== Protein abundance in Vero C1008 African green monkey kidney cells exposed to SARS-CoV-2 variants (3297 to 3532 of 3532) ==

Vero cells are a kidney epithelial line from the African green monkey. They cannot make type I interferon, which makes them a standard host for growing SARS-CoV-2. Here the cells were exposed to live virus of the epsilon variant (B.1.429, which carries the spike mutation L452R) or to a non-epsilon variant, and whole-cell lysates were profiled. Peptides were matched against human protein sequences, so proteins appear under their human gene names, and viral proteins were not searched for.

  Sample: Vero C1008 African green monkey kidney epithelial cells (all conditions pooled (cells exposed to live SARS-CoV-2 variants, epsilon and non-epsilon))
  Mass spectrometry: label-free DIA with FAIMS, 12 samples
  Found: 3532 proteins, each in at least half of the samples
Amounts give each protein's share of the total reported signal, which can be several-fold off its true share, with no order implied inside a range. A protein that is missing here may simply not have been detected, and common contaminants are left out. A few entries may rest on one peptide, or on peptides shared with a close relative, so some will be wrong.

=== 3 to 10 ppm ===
gene	protein id	name
AATF	Q9NY61	Protein AATF
ABCA3	Q99758	Phospholipid-transporting ATPase ABCA3
ABHD17B	Q5VST6	Alpha/beta hydrolase domain-containing protein 17B
AGPAT1	Q99943	1-acyl-sn-glycerol-3-phosphate acyltransferase alpha
AP3M2	P53677	AP-3 complex subunit mu-2
ARFIP2	P53365	Arfaptin-2
BAIAP2L1	Q9UHR4	BAR/IMD domain-containing adapter protein 2-like 1
BCKDK	O14874	Branched-chain alpha-ketoacid dehydrogenase kinase
BICC1	Q9H694	Protein bicaudal C homolog 1
C2CD5	Q86YS7	C2 domain-containing protein 5
CASP8	Q14790	Caspase-8
CDC23	Q9UJX2	Cell division cycle protein 23 homolog
CDC42EP3	Q9UKI2	Cdc42 effector protein 3
CDKN2AIPNL	Q96HQ2	CDKN2AIP N-terminal-like protein
CELA2A	P08217	Chymotrypsin-like elastase family member 2A
CFAP298	P57076	Cilia- and flagella-associated protein 298
CLYBL	Q8N0X4	Citramalyl-CoA lyase, mitochondrial
COG1	Q8WTW3	Conserved oligomeric Golgi complex subunit 1
COG7	P83436	Conserved oligomeric Golgi complex subunit 7
COL7A1	Q02388	Collagen alpha-1(VII) chain
COMMD4	Q9H0A8	COMM domain-containing protein 4
COQ4	Q9Y3A0	Ubiquinone biosynthesis protein COQ4 homolog, mitochondrial
CSNK1A1	P48729	Casein kinase I isoform alpha
CTSZ	Q9UBR2	Cathepsin Z
CUL2	Q13617	Cullin-2
DLG5	Q8TDM6	Disks large homolog 5
DNAJC17	Q9NVM6	DnaJ homolog subfamily C member 17
DOK1	Q99704	Docking protein 1
ECHDC3	Q96DC8	Enoyl-CoA hydratase domain-containing protein 3, mitochondrial
EIF4A2	Q14240	Eukaryotic initiation factor 4A-II
ELOA	Q14241	Elongin-A
EP300	Q09472	Histone acetyltransferase p300
ERBB2	P04626	Receptor tyrosine-protein kinase erbB-2
ERGIC2	Q96RQ1	Endoplasmic reticulum-Golgi intermediate compartment protein 2
EXOSC3	Q9NQT5	Exosome complex component RRP40
EYA3	Q99504	Protein phosphatase EYA3
F11R	Q9Y624	Junctional adhesion molecule A
FBXO44	Q9H4M3	F-box only protein 44
FCHO2	Q0JRZ9	F-BAR domain only protein 2
GALNT1	Q10472	Polypeptide N-acetylgalactosaminyltransferase 1
GK	P32189	Glycerol kinase
GOSR2	O14653	Golgi SNAP receptor complex member 2
GTF3C3	Q9Y5Q9	General transcription factor 3C polypeptide 3
HEBP1	Q9NRV9	Heme-binding protein 1
HSF1	Q00613	Heat shock factor protein 1
INTS13	Q9NVM9	Integrator complex subunit 13
INTS4	Q96HW7	Integrator complex subunit 4
IQGAP3	Q86VI3	Ras GTPase-activating-like protein IQGAP3
IST1	P53990	IST1 homolog
ITPRID2	P28290	Protein ITPRID2
KLC2	Q9H0B6	Kinesin light chain 2
LPCAT1	Q8NF37	Lysophosphatidylcholine acyltransferase 1
LUM	P51884	Lumican
M6PR	P20645	Cation-dependent mannose-6-phosphate receptor
MAD1L1	Q9Y6D9	Mitotic spindle assembly checkpoint protein MAD1
MAEA	Q7L5Y9	E3 ubiquitin-protein transferase MAEA
MAGT1	Q9H0U3	Dolichyl-diphosphooligosaccharide--protein glycosyltransferase subunit MAGT1
MCM3AP	O60318	Germinal-center associated nuclear protein
METTL1	Q9UBP6	tRNA (guanine-N(7)-)-methyltransferase
MFAP1	P55081	Microfibrillar-associated protein 1
MRPL41	Q8IXM3	Large ribosomal subunit protein mL41
MRPL47	Q9HD33	Large ribosomal subunit protein uL29m
MRPS26	Q9BYN8	Small ribosomal subunit protein mS26
MRRF	Q96E11	Ribosome-recycling factor, mitochondrial
MT2A	P02795	Metallothionein-2
NCS1	P62166	Neuronal calcium sensor 1
NDUFAF3	Q9BU61	NADH dehydrogenase [ubiquinone] 1 alpha subcomplex assembly factor 3
NPEPL1	Q8NDH3	Probable aminopeptidase NPEPL1
NR2F2	P24468	COUP transcription factor 2
NR2F6	P10588	Nuclear receptor subfamily 2 group F member 6
NSL1	Q96IY1	Kinetochore-associated protein NSL1 homolog
NUP35	Q8NFH5	Nucleoporin NUP35
NVL	O15381	Nuclear valosin-containing protein-like
OARD1	Q9Y530	ADP-ribose glycohydrolase OARD1
OCRL	Q01968	Inositol polyphosphate 5-phosphatase OCRL
OPTN	Q96CV9	Optineurin
PARP12	Q9H0J9	Protein mono-ADP-ribosyltransferase PARP12
PARP3	Q9Y6F1	Protein mono-ADP-ribosyltransferase PARP3
PEX6	Q13608	Peroxisomal ATPase PEX6
PHF2	O75151	Lysine-specific demethylase PHF2
PIAS2	O75928	E3 SUMO-protein ligase PIAS2
PIGT	Q969N2	GPI-anchor transamidase component PIGT
PIK3CB	P42338	Phosphatidylinositol 4,5-bisphosphate 3-kinase catalytic subunit beta isoform
PIR	O00625	Pirin
PLEKHF2	Q9H8W4	Pleckstrin homology domain-containing family F member 2
PLXND1	Q9Y4D7	Plexin-D1
POU2F1	P14859	POU domain, class 2, transcription factor 1
PPOX	P50336	Protoporphyrinogen oxidase
PPP1R9B	Q96SB3	Neurabin-2
PPP4R3B/PPP4R3A	Q5MIZ7	Serine/threonine-protein phosphatase 4 regulatory subunit 3B
PRMT3	O60678	Protein arginine N-methyltransferase 3
PSEN1	P49768	Presenilin-1
PYM1	Q9BRP8	Partner of Y14 and mago
RAB1C	Q92928	Putative Ras-related protein Rab-1C
RAB2B	Q8WUD1	Ras-related protein Rab-2B
RAD51C	O43502	DNA repair protein RAD51 homolog 3
RHOT2	Q8IXI1	Mitochondrial Rho GTPase 2
RNMT	O43148	mRNA cap guanine-N(7) methyltransferase
RPF1	Q9H9Y2	Ribosome production factor 1
RPL36A/RPL36AL	P83881	Large ribosomal subunit protein eL42
RRP9	O43818	U3 small nucleolar RNA-interacting protein 2
RTN4IP1	Q8WWV3	NAD(P)H oxidoreductase RTN4IP1, mitochondrial
RUFY2	Q8WXA3	RUN and FYVE domain-containing protein 2
S100A16	Q96FQ6	Protein S100-A16
SCAF11	Q99590	Protein SCAF11
SDF2	Q99470	Stromal cell-derived factor 2
SDSL	Q96GA7	Serine dehydratase-like
SESTD1	Q86VW0	SEC14 domain and spectrin repeat-containing protein 1
SFSWAP	Q12872	Splicing factor, suppressor of white-apricot homolog
SHFL	Q9NUL5	Shiftless antiviral inhibitor of ribosomal frameshifting protein
SIL1	Q9H173	Nucleotide exchange factor SIL1
SLC66A3	Q8N755	Solute carrier family 66 member 3
SMAP	O00193	Small acidic protein
SMG1	Q96Q15	Serine/threonine-protein kinase SMG1
SMG8	Q8ND04	Nonsense-mediated mRNA decay factor SMG8
SMN1	Q16637	Survival motor neuron protein
SNCA	P37840	Alpha-synuclein
SPAG7	O75391	Sperm-associated antigen 7
SPC24	Q8NBT2	Kinetochore protein Spc24
SREK1	Q8WXA9	Splicing regulatory glutamine/lysine-rich protein 1
STK3	Q13188	Serine/threonine-protein kinase 3
SVIL	O95425	Supervillin
SZRD1	Q7Z422	SUZ RNA-binding domain-containing
TAF4	O00268	Transcription initiation factor TFIID subunit 4
TDRD7	Q8NHU6	Tudor domain-containing protein 7
TMEM123	Q8N131	Porimin
TMEM165	Q9HC07	Putative divalent cation/proton antiporter TMEM165
TPGS1	Q6ZTW0	Tubulin polyglutamylase complex subunit 1
TPRKB	Q9Y3C4	EKC/KEOPS complex subunit TPRKB
TRAPPC3	O43617	Trafficking protein particle complex subunit 3
TRIO	O75962	Triple functional domain protein
TRIOBP	Q9H2D6	TRIO and F-actin-binding protein
TRIR	Q9BQ61	Telomerase RNA component interacting RNase
TSNAX	Q99598	Translin-associated protein X
TTC1	Q99614	Tetratricopeptide repeat protein 1
TTC28	Q96AY4	Tetratricopeptide repeat protein 28
TUBB2A	Q13885	Tubulin beta-2A chain
UFC1	Q9Y3C8	Ubiquitin-fold modifier-conjugating enzyme 1
ULK3	Q6PHR2	Serine/threonine-protein kinase ULK3
URB1	O60287	Nucleolar pre-ribosomal-associated protein 1
USP47	Q96K76	Ubiquitin carboxyl-terminal hydrolase 47
VIPAS39	Q9H9C1	Spermatogenesis-defective protein 39 homolog
VPS41	P49754	Vacuolar protein sorting-associated protein 41 homolog
WAC	Q9BTA9	WW domain-containing adapter protein with coiled-coil
WBP2	Q969T9	WW domain-binding protein 2
YTHDF3	Q7Z739	YTH domain-containing family protein 3
ZBED1	O96006	E3 SUMO-protein ligase ZBED1
ZFAND1	Q8TCF1	AN1-type zinc finger protein 1

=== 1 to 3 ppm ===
symbol	accession	protein
ACAD11	Q709F0	Acyl-CoA dehydrogenase family member 11
AKAP10	O43572	A-kinase anchor protein 10, mitochondrial
ALKBH5	Q6P6C2	RNA demethylase ALKBH5
ALS2	Q96Q42	Alsin
ANAPC7	Q9UJX3	Anaphase-promoting complex subunit 7
ANXA9	O76027	Annexin A9
APOE	P02649	Apolipoprotein E
ARK2N	Q96B23	Protein ARK2N
CARNMT1	Q8N4J0	Carnosine N-methyltransferase
CDK11B/CDK11A	P21127	Cyclin-dependent kinase 11B
CDK12	Q9NYV4	Cyclin-dependent kinase 12
CDK9	P50750	Cyclin-dependent kinase 9
CDKN1B	P46527	Cyclin-dependent kinase inhibitor 1B
CHCHD4	Q8N4Q1	Mitochondrial intermembrane space import and assembly protein 40
CHCHD6	Q9BRQ6	MICOS complex subunit MIC25
CHMP7	Q8WUX9	Charged multivesicular body protein 7
COQ5	Q5HYK3	2-methoxy-6-polyprenyl-1,4-benzoquinol methylase, mitochondrial
COX11	Q9Y6N1	Cytochrome c oxidase assembly protein COX11, mitochondrial
COX7A2L	O14548	Cytochrome c oxidase subunit 7A2-like, mitochondrial
CTNNAL1	Q9UBT7	Alpha-catulin
DDX20	Q9UHI6	Probable ATP-dependent RNA helicase DDX20
DMXL1	Q9Y485	DmX-like protein 1
DNAJB6	O75190	DnaJ homolog subfamily B member 6
DNAJC5	Q9H3Z4	DnaJ homolog subfamily C member 5
DTX3	Q8N9I9	Probable E3 ubiquitin-protein ligase DTX3
EFEMP1	Q12805	EGF-containing fibulin-like extracellular matrix protein 1
EHD3	Q9NZN3	EH domain-containing protein 3
GEMIN4	P57678	Gem-associated protein 4
GGA1	Q9UJY5	ADP-ribosylation factor-binding protein GGA1
GNL3	Q9BVP2	Guanine nucleotide-binding protein-like 3
GSK3A	P49840	Glycogen synthase kinase-3 alpha
GTF2E2	P29084	Transcription initiation factor IIE subunit beta
HEATR5B	Q9P2D3	HEAT repeat-containing protein 5B
HPCAL1/HPCA	P37235	Hippocalcin-like protein 1
IREB2	P48200	Iron-responsive element-binding protein 2
KCMF1	Q9P0J7	E3 ubiquitin-protein ligase KCMF1
LIN7A	O14910	Protein lin-7 homolog A
MAPK14	Q16539	Mitogen-activated protein kinase 14
MDC1	Q14676	Mediator of DNA damage checkpoint protein 1
MGME1	Q9BQP7	Mitochondrial genome maintenance exonuclease 1
MMTAG2	Q9BU76	Multiple myeloma tumor-associated protein 2
MRPS30	Q9NP92	Large ribosomal subunit protein mL65
NCOR2	Q9Y618	Nuclear receptor corepressor 2
NELFE	P18615	Negative elongation factor E
NGDN	Q8NEJ9	Neuroguidin
NUMB	P49757	Protein numb homolog
NUP37	Q8NFH4	Nucleoporin Nup37
PALS1	Q8N3R9	Protein PALS1
PGM3	O95394	Phosphoacetylglucosamine mutase
POLA2	Q14181	DNA polymerase alpha subunit B
POLR1D	P0DPB6	DNA-directed RNA polymerases I and III subunit RPAC2
PPM1A	P35813	Protein phosphatase 1A
PPP1R10	Q96QC0	Serine/threonine-protein phosphatase 1 regulatory subunit 10
PTP4A1	Q93096	Protein tyrosine phosphatase type IVA 1
PXN	P49023	Paxillin
RPS27	P42677	Small ribosomal subunit protein eS27
RSBN1	Q5VWQ0	Lysine-specific demethylase 9
RSF1	Q96T23	Remodeling and spacing factor 1
SKIC2	Q15477	Superkiller complex protein 2
SLC44A2	Q8IWA5	Choline transporter-like protein 2
SURF6	O75683	Surfeit locus protein 6
TERF2IP	Q9NYB0	Telomeric repeat-binding factor 2-interacting protein 1
THNSL1	Q8IYQ7	Threonine synthase-like 1
TIAL1	Q01085	Nucleolysin TIAR
TLR3	O15455	Toll-like receptor 3
TM7SF2	O76062	Delta(14)-sterol reductase TM7SF2
TRAPPC11	Q7Z392	Trafficking protein particle complex subunit 11
TRAPPC9	Q96Q05	Trafficking protein particle complex subunit 9
TRIP11	Q15643	Thyroid receptor-interacting protein 11
UBAC1	Q9BSL1	Ubiquitin-associated domain-containing protein 1
UPF2	Q9HAU5	Regulator of nonsense transcripts 2
USP13	Q92995	Ubiquitin carboxyl-terminal hydrolase 13
USP34	Q70CQ2	Ubiquitin carboxyl-terminal hydrolase 34
WASL	O00401	Actin nucleation-promoting factor WASL
WDR37	Q9Y2I8	WD repeat-containing protein 37
WDR47	O94967	WD repeat-containing protein 47
YDJC	A8MPS7	Carbohydrate deacetylase
ZNF385A	Q96PM9	Zinc finger protein 385A
ZNF618	Q5T7W0	Zinc finger protein 618
ZSWIM8	A7E2V4	Zinc finger SWIM domain-containing protein 8

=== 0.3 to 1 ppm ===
gene	protein id	description
BPTF	Q12830	Nucleosome-remodeling factor subunit BPTF
EXOSC1	Q9Y3B2	Exosome complex component CSL4
MTR	Q99707	Methionine synthase
PTRHD1	Q6GMV3	Putative peptidyl-tRNA hydrolase PTRHD1
RAMAC	Q9BTL3	RNA guanine-N7 methyltransferase activating subunit
TEP1	Q99973	Telomerase protein component 1
TNIP1	Q15025	TNFAIP3-interacting protein 1
UBE4A	Q14139	Ubiquitin conjugation factor E4 A